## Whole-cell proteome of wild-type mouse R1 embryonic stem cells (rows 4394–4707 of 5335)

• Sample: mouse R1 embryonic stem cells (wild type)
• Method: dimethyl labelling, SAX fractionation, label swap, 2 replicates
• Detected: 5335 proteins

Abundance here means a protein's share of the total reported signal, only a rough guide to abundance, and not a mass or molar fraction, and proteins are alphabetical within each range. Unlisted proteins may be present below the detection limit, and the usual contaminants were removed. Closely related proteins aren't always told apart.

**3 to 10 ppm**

| gene | name |
| --- | --- |
| Abcb8 | Mitochondrial potassium channel ATP-binding subunit |
| Adat3 | Probable inactive tRNA-specific adenosine deaminase-like protein 3 |
| Adck5 | Uncharacterized aarF domain-containing protein kinase 5 |
| Aftph | Aftiphilin |
| Alg1 | Chitobiosyldiphosphodolichol beta-mannosyltransferase |
| Alg11 | GDP-Man:Man(3)GlcNAc(2)-PP-Dol alpha-1,2-mannosyltransferase |
| Ammecr1l | AMMECR1-like protein |
| Ankrd10 | Ankyrin repeat domain-containing protein 10 |
| Appbp2 | Amyloid protein-binding protein 2 |
| Arfip2 | Arfaptin-2 |
| Atp2c1 | Calcium-transporting ATPase type 2C member 1 |
| Babam1 | BRISC and BRCA1-A complex member 1 |
| Bltp2 | Bridge-like lipid transfer protein family member 2 |
| Bod1 | Biorientation of chromosomes in cell division protein 1 |
| Brd3 | Bromodomain-containing protein 3 |
| Brd7 | Bromodomain-containing protein 7 |
| Brms1 | Breast cancer metastasis-suppressor 1 homolog |
| Cabin1 | Calcineurin-binding protein cabin-1 |
| Calcoco1 | Calcium-binding and coiled-coil domain-containing protein 1 |
| Calr4 | Calreticulin |
| Ccdc174 | Coiled-coil domain-containing protein 174 |
| Ccdc51 | Mitochondrial potassium channel |
| Ccdc93 | Coiled-coil domain-containing protein 93 |
| Cdkn2aipnl | CDKN2AIP N-terminal-like protein |
| Cep120 | Centrosomal protein of 120 kDa |
| Cic | Protein capicua homolog |
| Clip1 | CAP-Gly domain-containing linker protein 1 |
| Commd5 | COMM domain-containing protein 5 |
| Coq6 | Ubiquinone biosynthesis monooxygenase COQ6, mitochondrial |
| Cyfip2 | Cytoplasmic FMR1-interacting protein 2 |
| Cyria | CYFIP-related Rac1 interactor A |
| Dcaf11 | DDB1- and CUL4-associated factor 11 |
| Dcaf12 | DDB1- and CUL4-associated factor 12 |
| Dcaf5 | DDB1- and CUL4-associated factor 5 |
| Dgka | Diacylglycerol kinase alpha |
| Dip2b | Disco-interacting protein 2 homolog B |
| Dlgap3 | Disks large-associated protein 3 |
| Dmxl1 | DmX-like protein 1 |
| Dnajc16 | DnaJ homolog subfamily C member 16 |
| Dnajc19 | Mitochondrial import inner membrane translocase subunit TIM14 |
| Dok1 | Docking protein 1 |
| Dpy19l1 | Protein C-mannosyl-transferase DPY19L1 |
| Dtd2 | D-aminoacyl-tRNA deacylase 2 |
| Edrf1 | Erythroid differentiation-related factor 1 |
| Ehbp1 | EH domain-binding protein 1 |
| Eif4ebp2 | Eukaryotic translation initiation factor 4E-binding protein 2 |
| Eif4g3 | Eukaryotic translation initiation factor 4 gamma 3 |
| Ercc5 | DNA excision repair protein ERCC-5 |
| Fam76b | Protein FAM76B |
| Fhip2b | FHF complex subunit HOOK-interacting protein 2B |
| Fndc3b | Fibronectin type III domain-containing protein 3B |
| Gemin7 | Gem-associated protein 7 |
| Gen1 | Flap endonuclease GEN homolog 1 |
| Ggact | Gamma-glutamylaminecyclotransferase |
| Ggh | Gamma-glutamyl hydrolase |
| Glyr1 | Cytokine-like nuclear factor N-PAC |
| Gopc | Golgi-associated PDZ and coiled-coil motif-containing protein |
| Gpd1l | Glycerol-3-phosphate dehydrogenase 1-like protein |
| Gpr107 | Protein GPR107 |
| Grb7 | Growth factor receptor-bound protein 7 |
| Gys1 | Glycogen [starch] synthase, muscle |
| H1-0 | Histone H1.0 |
| H1-4 | Histone H1.4 |
| Hnrnph3 | Heterogeneous nuclear ribonucleoprotein H3 |
| Hsf2bp | Heat shock factor 2-binding protein |
| Hspa2 | Heat shock-related 70 kDa protein 2 |
| Ikbkb | Inhibitor of nuclear factor kappa-B kinase subunit beta |
| Ilrun | Protein ILRUN |
| Ing4/Ing5 | Inhibitor of growth protein 4 |
| Iqsec1 | IQ motif and SEC7 domain-containing protein 1 |
| Isca1 | Iron-sulfur cluster assembly 1 homolog, mitochondrial |
| Jak3 | Tyrosine-protein kinase JAK3 |
| Kif3a | Kinesin-like protein KIF3A |
| Klc3 | Kinesin light chain 3 |
| Klhdc2 | Kelch domain-containing protein 2 |
| Klhl13 | Kelch-like protein 13 |
| Knop1 | Lysine-rich nucleolar protein 1 |
| Kri1 | Protein KRI1 homolog |
| Ldah | Lipid droplet-associated hydrolase |
| Lgalsl | Galectin-related protein |
| Lmtk2 | Serine/threonine-protein kinase LMTK2 |
| Lpgat1 | Acyl-CoA:lysophosphatidylglycerol acyltransferase 1 |
| Lsm14b | Protein LSM14 homolog B |
| Man1b1 | Endoplasmic reticulum mannosyl-oligosaccharide 1,2-alpha-mannosidase |
| Map2k7 | Dual specificity mitogen-activated protein kinase kinase 7 |
| Map7d2 | MAP7 domain-containing protein 2 |
| Med22 | Mediator of RNA polymerase II transcription subunit 22 |
| Med25 | Mediator of RNA polymerase II transcription subunit 25 |
| Men1 | Menin |
| Mettl14 | N(6)-adenosine-methyltransferase non-catalytic subunit METTL14 |
| Mitd1 | MIT domain-containing protein 1 |
| Mmrn2 | Multimerin-2 |
| Mrrf | Ribosome-recycling factor, mitochondrial |
| Mybl2 | Myb-related protein B |
| Myh2/Myh1 | Myosin-2 |
| Myo19 | Unconventional myosin-XIX |
| Myo5a | Unconventional myosin-Va |
| Ndufa2 | NADH dehydrogenase [ubiquinone] 1 alpha subcomplex subunit 2 |
| Nek4 | Serine/threonine-protein kinase Nek4 |
| Nit1 | Deaminated glutathione amidase |
| Nkrf | NF-kappa-B-repressing factor |
| Nme3 | Nucleoside diphosphate kinase 3 |
| Nol4l | Nucleolar protein 4-like |
| Nos1 | Nitric oxide synthase 1 |
| Orc5 | Origin recognition complex subunit 5 |
| Otud5 | OTU domain-containing protein 5 |
| Otud7b | OTU domain-containing protein 7B |
| Pafah2 | Platelet-activating factor acetylhydrolase 2, cytoplasmic |
| Palld | Palladin |
| Pard6b | Partitioning defective 6 homolog beta |
| Patz1 | POZ (BTB) and AT hook-containing zinc finger 1 |
| Pfkfb2 | 6-phosphofructo-2-kinase/fructose-2,6-bisphosphatase 2 |
| Phf8 | Histone lysine demethylase PHF8 |
| Pkn1 | Serine/threonine-protein kinase N1 |
| Pkp2 | Plakophilin-2 |
| Plekha2 | Pleckstrin homology domain-containing family A member 2 |
| Plekha8 | Pleckstrin homology domain-containing family A member 8 |
| Prex1 | Phosphatidylinositol 3,4,5-trisphosphate-dependent Rac exchanger 1 protein |
| Ptprk | Receptor-type tyrosine-protein phosphatase kappa |
| Pus7l | Pseudouridylate synthase PUS7L |
| Rad51ap1 | RAD51-associated protein 1 |
| Rad54l | DNA repair and recombination protein RAD54-like |
| Ralbp1 | RalA-binding protein 1 |
| Rbm45 | RNA-binding protein 45 |
| Rbm6 | RNA-binding protein 6 |
| Recql5 | ATP-dependent DNA helicase Q5 |
| Relb | Transcription factor RelB |
| Rere | Arginine-glutamic acid dipeptide repeats protein |
| Rnf34 | E3 ubiquitin-protein ligase RNF34 |
| Rnf7 | RING-box protein 2 |
| Rprd1a | Regulation of nuclear pre-mRNA domain-containing protein 1A |
| Rtel1 | Regulator of telomere elongation helicase 1 |
| Rttn | Rotatin |
| S100a13 | Protein S100-A13 |
| Scd1 | Acyl-CoA desaturase 1 |
| Serpinb6c | Serpinb6c protein |
| Shprh | E3 ubiquitin-protein ligase SHPRH |
| Sik3 | Serine/threonine-protein kinase SIK3 |
| Sil1 | Nucleotide exchange factor SIL1 |
| Six4 | Homeobox protein SIX4 |
| Skp2 | S-phase kinase-associated protein 2 |
| Slc30a6 | Zinc transporter 6 |
| Slc33a1 | Acetyl-coenzyme A transporter 1 |
| Slc38a7 | Sodium-coupled neutral amino acid transporter 7 |
| Slc39a4 | Zinc transporter ZIP4 |
| Slc7a6os | Probable RNA polymerase II nuclear localization protein SLC7A6OS |
| Slirp | SRA stem-loop-interacting RNA-binding protein, mitochondrial |
| Slx9 | Ribosome biogenesis protein SLX9 homolog |
| Smad1/Smad5 | Mothers against decapentaplegic homolog 1 |
| Smcr8 | Guanine nucleotide exchange protein SMCR8 |
| Smg9 | Nonsense-mediated mRNA decay factor SMG9 |
| Smim8 | Small integral membrane protein 8 |
| Sowahc | Ankyrin repeat domain-containing protein SOWAHC |
| Stk31 | Serine/threonine-protein kinase 31 |
| Strip1 | Striatin-interacting protein 1 |
| Supt7l | STAGA complex 65 subunit gamma |
| Suz12 | Polycomb protein Suz12 |
| Tab1 | TGF-beta-activated kinase 1 and MAP3K7-binding protein 1 |
| Tcf3 | Transcription factor E2-alpha |
| Ten1 | CST complex subunit TEN1 |
| Tex14 | Inactive serine/threonine-protein kinase TEX14 |
| Tlk2 | Serine/threonine-protein kinase tousled-like 2 |
| Tmem161b | Transmembrane protein 161B |
| Tmem167a | Protein kish-A |
| Tmem192 | Transmembrane protein 192 |
| Tmem201 | Transmembrane protein 201 |
| Tmem254 | Transmembrane protein 254 |
| Tpx2 | Targeting protein for Xklp2 |
| Trh | Pro-thyrotropin-releasing hormone |
| Trim13 | E3 ubiquitin-protein ligase TRIM13 |
| Trip10 | Cdc42-interacting protein 4 |
| Trip6 | Thyroid receptor-interacting protein 6 |
| Trpm7 | Transient receptor potential cation channel subfamily M member 7 |
| Tsc22d1 | TSC22 domain family protein 1 |
| Tsr3 | 18S rRNA aminocarboxypropyltransferase |
| Ttc33 | Tetratricopeptide repeat protein 33 |
| Tti1 | TELO2-interacting protein 1 homolog |
| Uaca | Uveal autoantigen with coiled-coil domains and ankyrin repeats |
| Ubap1 | Ubiquitin-associated protein 1 |
| Ube4a | Ubiquitin conjugation factor E4 A |
| Uqcrfs1 | Cytochrome b-c1 complex subunit Rieske, mitochondrial |
| Utp18 | U3 small nucleolar RNA-associated protein 18 homolog |
| Vps37b | Vacuolar protein sorting-associated protein 37B |
| Wdr35 | WD repeat-containing protein 35 |
| Wdr44 | WD repeat-containing protein 44 |
| Yeats4 | YEATS domain-containing protein 4 |
| Yipf4 | Protein YIPF4 |
| Zc3h8 | Zinc finger CCCH domain-containing protein 8 |
| Zgrf1 | 5'-3' DNA helicase ZGRF1 |
| Zmynd8 | Zinc finger, MYND-type containing 8 |
| Znf609 | Zinc finger protein 609 |
| Znf654 | Zinc finger protein 654 |
| Znrf2 | E3 ubiquitin-protein ligase ZNRF2 |
| Zrsr2 | U2 small nuclear ribonucleoprotein auxiliary factor 35 kDa subunit-related protein 2 |

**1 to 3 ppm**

| gene name | protein |
| --- | --- |
| 2410002F23Rik | RIKEN cDNA 2410002F23 gene |
| Abcd4 | Lysosomal cobalamin transporter ABCD4 |
| Abhd10 | Palmitoyl-protein thioesterase ABHD10, mitochondrial |
| Acox1 | Peroxisomal acyl-coenzyme A oxidase 1 |
| Aggf1 | Angiogenic factor with G patch and FHA domains 1 |
| Ahi1 | Jouberin |
| Ammecr1 | Nuclear protein AMMECR1 |
| Ampd3 | AMP deaminase 3 |
| Ano6 | Anoctamin-6 |
| Ap1ar | Adaptor-related protein complex 1 associated regulatory protein |
| Ap4s1 | AP-4 complex subunit sigma-1 |
| Apc | Adenomatous polyposis coli protein |
| Atp7a | Copper-transporting ATPase 1 |
| Aurkb | Aurora kinase B |
| Baz2a | Bromodomain adjacent to zinc finger domain protein 2A |
| Bhmt | Betaine--homocysteine S-methyltransferase 1 |
| Bicral | BRD4-interacting chromatin-remodeling complex-associated protein-like |
| Brms1l | Breast cancer metastasis-suppressor 1-like protein |
| Cab39l | Calcium-binding protein 39-like |
| Cars2 | Probable cysteine--tRNA ligase, mitochondrial |
| Castor1 | Cytosolic arginine sensor for mTORC1 subunit 1 |
| Ccdc61 | Centrosomal protein CCDC61 |
| Ccdc9 | Coiled-coil domain-containing protein 9 |
| Ccnyl1 | Cyclin-Y-like protein 1 |
| Cep192 | Centrosomal protein 192 |
| Cry2 | Cryptochrome-2 |
| D2hgdh | D-2-hydroxyglutarate dehydrogenase, mitochondrial |
| Dclk2 | Serine/threonine-protein kinase DCLK2 |
| Ddx54 | ATP-dependent RNA helicase DDX54 |
| Ddx55 | ATP-dependent RNA helicase DDX55 |
| Deptor | DEP domain-containing mTOR-interacting protein |
| Dgat1 | Diacylglycerol O-acyltransferase 1 |
| Dnajc17 | DnaJ homolog subfamily C member 17 |
| Dnajc5 | DnaJ homolog subfamily C member 5 |
| Dph1 | 2-(3-amino-3-carboxypropyl)histidine synthase subunit 1 |
| Ephx1 | Epoxide hydrolase 1 |
| Ercc6 | DNA excision repair protein ERCC-6 |
| Fahd1 | Oxaloacetate tautomerase FAHD1, mitochondrial |
| Fam234a | Protein FAM234A |
| Fanca | Fanconi anemia group A protein homolog |
| Fancg | Fanconi anemia group G protein homolog |
| Flad1 | FAD synthase |
| Flot1 | Flotillin-1 |
| Galt | Galactose-1-phosphate uridylyltransferase |
| Garre1 | KIAA0355 |
| Gatb | Glutamyl-tRNA(Gln) amidotransferase subunit B, mitochondrial |
| Gba2 | Non-lysosomal glucosylceramidase |
| Gpatch11 | G patch domain-containing protein 11 |
| Heatr6 | HEAT repeat-containing protein 6 |
| Iah1 | Isoamyl acetate-hydrolyzing esterase 1 homolog |
| Ift140 | Intraflagellar transport protein 140 homolog |
| Ift81 | Intraflagellar transport protein 81 homolog |
| Ikbkg | NF-kappa-B essential modulator |
| Ing2 | Inhibitor of growth protein 2 |
| Kat14 | Cysteine-rich protein 2-binding protein |
| Kdm4b | Lysine-specific demethylase 4B |
| Kif1b | Kinesin-like protein KIF1B |
| Klf2 | Krueppel-like factor 2 |
| Kmt2c | Histone-lysine N-methyltransferase 2C |
| Lyplal1 | Lysophospholipase-like protein 1 |
| Map4k1 | Mitogen-activated protein kinase kinase kinase kinase 1 |
| Med13 | Mediator of RNA polymerase II transcription subunit 13 |
| Methig1 | Methyltransferase hypoxia inducible domain containing 1 |
| Mien1 | Migration and invasion enhancer 1 |
| Mki67 | Proliferation marker protein Ki-67 |
| Mospd2 | Motile sperm domain-containing protein 2 |
| Mphosph6 | M-phase phosphoprotein 6 |
| Msra | Mitochondrial peptide methionine sulfoxide reductase |
| Mtf2 | Metal-response element-binding transcription factor 2 |
| Mtif3 | Translation initiation factor IF-3, mitochondrial |
| Mycbp2 | E3 ubiquitin-protein ligase MYCBP2 |
| N4bp2l2 | NEDD4-binding protein 2-like 2 |
| Ndrg2 | Protein NDRG2 |
| Ndufa3 | NADH dehydrogenase [ubiquinone] 1 alpha subcomplex subunit 3 |
| Nek1 | Serine/threonine-protein kinase Nek1 |
| Nt5dc3 | 5'-nucleotidase domain-containing protein 3 |
| Ntmt1 | N-terminal Xaa-Pro-Lys N-methyltransferase 1 |
| Odr4 | Protein odr-4 homolog |
| Ofd1 | Centriole and centriolar satellite protein OFD1 |
| Osbpl8 | Oxysterol-binding protein-related protein 8 |
| Pcbp4 | Poly(rC)-binding protein 4 |
| Pdss2 | All trans-polyprenyl-diphosphate synthase PDSS2 |
| Phka2 | Phosphorylase b kinase regulatory subunit alpha, liver isoform |
| Plekha1 | Pleckstrin homology domain-containing family A member 1 |
| Pms2 | Mismatch repair endonuclease PMS2 |
| Pofut2 | GDP-fucose protein O-fucosyltransferase 2 |
| Psen1 | Presenilin-1 |
| Ptpn12 | Tyrosine-protein phosphatase non-receptor type 12 |
| Qsox2 | Sulfhydryl oxidase 2 |
| R3hcc1l | Coiled-coil domain-containing protein R3HCC1L |
| Rad54b | DNA repair and recombination protein RAD54B |
| Rbm15 | RNA-binding protein 15 |
| Rgs3 | Regulator of G-protein signaling 3 |
| Rnf10 | E3 ubiquitin-protein ligase RNF10 |
| Rsbn1l | Round spermatid basic protein 1-like |
| Sco2 | Protein SCO2 homolog, mitochondrial |
| Sec24d | SEC24 homolog D, COPII coat complex component |
| Septin8 | Septin-8 |
| Slc20a1 | Sodium-dependent phosphate transporter 1 |
| Slc35f2 | Solute carrier family 35 member F2 |
| Slc39a11 | Zinc transporter ZIP11 |
| Smyd2 | N-lysine methyltransferase SMYD2 |
| Srd5a3 | Polyprenal reductase |
| Srxn1 | Sulfiredoxin-1 |
| Stim1 | Stromal interaction molecule 1 |
| Surf2 | Surfeit locus protein 2 |
| Surf6 | Surfeit locus protein 6 |
| Syf2 | Pre-mRNA-splicing factor SYF2 |
| Syk | Tyrosine-protein kinase SYK |
| Synj2bp | Synaptojanin-2-binding protein |
| Tmco1 | Calcium load-activated calcium channel |
| Tmem101 | Transmembrane protein 101 |
| Trdmt1 | tRNA (cytosine(38)-C(5))-methyltransferase |
| Ttc38 | Tetratricopeptide repeat protein 38 |
| Usp12 | Ubiquitin carboxyl-terminal hydrolase 12 |
| Utp23 | rRNA-processing protein UTP23 homolog |
| Vcpkmt | Protein N-lysine methyltransferase METTL21D |
| Wdr74 | WD repeat-containing protein 74 |
| Zc3h13 | Zinc finger CCCH domain-containing protein 13 |
| Zyx | Zyxin |